## ENPP6 (Glycerophosphocholine cholinephosphodiesterase ENPP6), Homo sapiens [Q6UWR7]

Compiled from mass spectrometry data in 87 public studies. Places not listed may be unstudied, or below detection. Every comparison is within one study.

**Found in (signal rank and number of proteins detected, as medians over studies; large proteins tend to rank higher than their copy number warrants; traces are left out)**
- meningioma; rank 70 of 760 (2 studies, 36 to 100)
- brainstem; rank 230 of 4000 (1 study)
- white matter; rank 200 of 2000 (6 studies, 97 to 330)
- medulla oblongata; rank 290 of 2900 (1 study)
- trigeminal ganglion; rank 260 of 2300 (1 study)
- meninges; rank 370 of 2800 (2 studies, 340 to 400)
- brain; rank 460 of 3800 (5 studies, 140 to 790)
- anterior lens capsule; rank 540 of 5500 (1 study)
- premotor cortex; rank 490 of 3700 (1 study)
- brain parenchyma; rank 220 of 570 (1 study)
- substantia nigra; rank 530 of 3200 (4 studies, 230 to 1100)
- sensorimotor cortex; rank 680 of 3200 (1 study)
- cerebral cortex; rank 900 of 5500 (5 studies, 450 to 1500)
- hippocampus; rank 840 of 4100 (4 studies, 600 to 1100)
- glioblastoma; rank 900 of 4300 (2 studies, 120 to 1700)
- occipital cortex; rank 840 of 3800 (1 study)
- olfactory bulb; rank 870 of 3000 (2 studies, 750 to 990)
- CA1 region of hippocampus; rank 1200 of 5300 (1 study)
- parietal cortex; rank 1000 of 3700 (1 study)
- ovary; rank 830 of 2300 (1 study)
- entorhinal cortex; rank 1200 of 4800 (1 study)
- kidney tubulointerstitium; rank 1500 of 6800 (1 study)
- frontal cortex; rank 1200 of 3700 (5 studies, 390 to 1300)
- cerebrospinal fluid; rank 650 of 1200 (4 studies, 420 to 1000)
- sural nerve; rank 620 of 920 (1 study)
- cerebellum; rank 1300 of 3700 (5 studies, 860 to 1900)
- temporal artery; rank 1300 of 4200 (1 study)
- perirhinal cortex; rank 1500 of 4900 (1 study)
- middle temporal gyrus; rank 1300 of 3200 (1 study)
- motor cortex; rank 1200 of 3000 (1 study)
- temporal cortex; rank 1600 of 4800 (2 studies, 1300 to 1900)
- prefrontal cortex; rank 960 of 1600 (3 studies, 700 to 2800)
- high-grade glioma; rank 1600 of 4600 (1 study)
- kidney; rank 1500 of 3600 (4 studies, 1200 to 3800)
- kidney cortex; rank 1900 of 4600 (2 studies)
- temporal lobe; rank 1900 of 3800 (1 study)
- dorsolateral prefrontal cortex; rank 1700 of 2800 (1 study)
- testis; rank 2000 of 3900 (2 studies, 1300 to 2700)
- kidney tubules; rank 2500 of 5000 (1 study)
- skull; rank 2100 of 3300 (1 study)
- skin; rank 2200 of 3400 (1 study)
- Purkinje cells; rank 2200 of 3400 (1 study)
- occipital artery; rank 2500 of 4200 (1 study)
- medulloblastoma; rank 3500 of 7200 (1 study)
- ovarian tumor; rank 3400 of 6400 (1 study)
- craniopharyngioma; rank 3300 of 5300 (1 study)
- breast; rank 4100 of 7300 (1 study)
- jejunal mucosa; rank 4400 of 6400 (1 study)
- lung; rank 5400 of 8800 (1 study)

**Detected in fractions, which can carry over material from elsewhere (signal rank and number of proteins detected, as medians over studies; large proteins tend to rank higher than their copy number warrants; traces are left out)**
- brain white matter, myelin; rank 42 of 4600 (1 study)
- spinal cord, synaptoneurosomes; rank 71 of 5500 (1 study)
- white matter, extracellular vesicles; rank 85 of 3500 (1 study)
- prefrontal cortex, large extracellular vesicles; rank 95 of 1100 (1 study)
- angular gyrus, sarkosyl-insoluble fraction; rank 270 of 7500 (1 study)
- brain, extracellular vesicles; rank 240 of 2400 (2 studies, 94 to 380)
- subventricular zone, extracellular matrix; rank 140 of 700 (1 study)
- cerebrospinal fluid, extracellular vesicles; rank 190 of 880 (2 studies, 12 to 360)
- prefrontal cortex, small extracellular vesicles; rank 140 of 510 (1 study)
- spinal cord, insoluble fraction; rank 170 of 690 (1 study)
- Brodmann area 39 cortex, sarkosyl-insoluble fraction; rank 240 of 1200 (1 study)
- middle frontal gyrus, membranes; rank 360 of 1700 (1 study)
- frontal cortex, aggregate-depleted supernatant; rank 410 of 1500 (1 study)
- urine, extracellular vesicles; rank 450 of 1700 (1 study)
- angular gyrus, Sarkosyl-soluble fraction; rank 850 of 4000 (1 study)
- cerebral cortex, synaptoneurosomes; rank 1100 of 5400 (1 study)
- hippocampus, RIPA buffer extract; rank 1100 of 4200 (1 study)
- cerebral cortex, microvessels; rank 1400 of 6100 (1 study)

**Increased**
- frontal cortex tissue homogenates from human donors; Alzheimer's disease (Braak 4-6) vs non-demented controls (Braak 0-3): 1.5× (n=30)
- frontal cortex tissue homogenates from human donors; cerebral amyloid angiopathy vs non-demented controls (Braak 0-3): 2.2× (n=5)
- WHO grade I meningioma tumour tissue from patients; formalin-fixed paraffin-embedded vs fresh frozen preservation: 2.1× (n=8)

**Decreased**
- extracellular vesicles isolated from human amniotic fluid; term vs second trimester gestation: 1.9× (n=6)
- surgically resected breast tissue from patients with triple-negative breast cancer; triple-negative breast tumor vs matched adjacent non-tumor tissue: 4.1× (n=9)
- laser-microdissected formalin-fixed post-mortem human brain tissue; MS chronic inactive lesion vs control white matter: 31× (n=3)
- laser-microdissected formalin-fixed post-mortem human brain tissue; MS chronic inactive lesion vs MS periplaque white matter: 11× (n=3)

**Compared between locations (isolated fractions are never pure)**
- extracellular vesicles isolated by density gradient from postmortem brain tissue of individuals with Alzheimer's disease; density fraction 4 (endo-lysosomal-enriched EVs) vs fraction 1 (plasma membrane-enriched EVs): 4.2× lower (n=8)
- extracellular vesicles isolated by density gradient from postmortem brain tissue of individuals with Alzheimer's disease; density fraction 8 vs fraction 1: 4.7× lower (n=5)
- Homo sapiens; artery vs adjacent parenchyma, non-demented control: 2.3× lower (n=4)
- cortical brain tissue of healthy adult humans; isolated cerebral vessels vs bulk cortical tissue: 1.8× lower (n=4)
- Homo sapiens cerebrospinal fluid; extracellular vesicles vs input CSF: 4.3× higher (n=2, technical repeats)
- laser-microdissected formalin-fixed post-mortem human brain tissue; white matter vs cortex in control brain: 16× higher (n=3)